**Proximity labeling by TurboID fused to the CD55 versus CD59 GPI-attachment signal in human HEK293 triple-knockout cells**

Human HEK293 cells lacking PIGS (a GPI transamidase subunit), the ERAD E3 ligase HRD1 and CD55 stably expressed the biotin ligase TurboID fused to the C-terminal GPI-attachment signal peptide of either CD55 or CD59. Without a working transamidase, these signals stay uncleaved in the ER and do not receive a GPI anchor. The CD55 signal boosts GPI biosynthesis, while the CD59 signal does not and serves as the comparison bait. Biotinylated neighbours were captured on StrepTactin beads and quantified with TMT labels.

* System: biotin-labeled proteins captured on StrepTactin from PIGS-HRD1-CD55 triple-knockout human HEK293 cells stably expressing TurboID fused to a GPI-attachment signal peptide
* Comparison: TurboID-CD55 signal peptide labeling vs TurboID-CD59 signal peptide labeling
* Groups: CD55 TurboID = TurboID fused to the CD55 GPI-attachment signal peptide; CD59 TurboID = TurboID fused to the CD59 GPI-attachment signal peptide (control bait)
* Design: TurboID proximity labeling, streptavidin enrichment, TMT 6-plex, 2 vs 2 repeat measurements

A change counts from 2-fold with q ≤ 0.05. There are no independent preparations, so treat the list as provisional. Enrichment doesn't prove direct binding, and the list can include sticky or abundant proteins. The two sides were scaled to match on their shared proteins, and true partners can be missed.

Of 622 proteins tested, 3 were enriched.

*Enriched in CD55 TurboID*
* B4GALT7 – Beta-1,4-galactosyltransferase 7; 2.7x, 2/2 agree
* RPS28 – Small ribosomal subunit protein eS28; 2.1x, 2/2 agree
* LAMB1 – Laminin subunit beta-1; 2x, 2/2 agree

Beta-1,4-galactosyltransferase 7, which builds the glycosaminoglycan linker in the Golgi, and laminin beta-1, a secreted protein that passes through the ER, are both secretory-pathway proteins. Differences reflect what lies near each bait relative to the CD59 control, not how much of each protein the cells contain. The two replicates per bait are technical repeats, not independent cultures.